== NCU07467, LCCL domain-containing protein in Neurospora crassa [V5INX1] ==

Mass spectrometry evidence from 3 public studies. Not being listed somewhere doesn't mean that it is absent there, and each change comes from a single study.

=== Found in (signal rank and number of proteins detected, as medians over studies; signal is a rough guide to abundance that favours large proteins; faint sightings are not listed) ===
  mycelium | no. 1300 of 3600 (1 study)
  conidia | no. 1700 of 3600 (1 study)
  cultured cells | no. 1700 of 3200 (2 studies, 1500 to 2000)